Title: Metabolites matched by spectral library in Pseudomonas chlororaphis PCL1606 type VI secretion mutant colonies on LB agar

This PCL1606 derivative carries a deletion of impA (tssA), a baseplate component that the type VI secretion system needs in order to work. That system is a contact-dependent syringe that injects toxic proteins into neighbouring cells. Colonies were grown alone on LB agar between 24 and 96 hours, and compounds were named by matching fragmentation spectra to public libraries.

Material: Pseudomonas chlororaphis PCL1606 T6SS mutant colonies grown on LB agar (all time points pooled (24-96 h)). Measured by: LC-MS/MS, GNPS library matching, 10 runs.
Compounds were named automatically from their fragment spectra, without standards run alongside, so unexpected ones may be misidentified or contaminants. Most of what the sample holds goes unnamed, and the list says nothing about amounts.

2-n-Hexyl-5-n-propylresorcinol	found in 7 of 10 runs
Dihydroaeruginoic acid	found in 5 of 10 runs
C10:0 N-Acyl arginine	found in 4 of 10 runs
C10:0 N-Acyl tyrosine	found in 4 of 10 runs
Lumichrome	found in 3 of 10 runs
Tyr-C8:0	found in 3 of 10 runs

The matches include 2-hexyl-5-propylresorcinol, an antifungal compound of this strain, and dihydroaeruginoic acid from the siderophore pathway. Short fatty-acyl amino acids also appear. Because the type VI system delivers proteins rather than small molecules, its loss would not be expected to remove any of these compounds.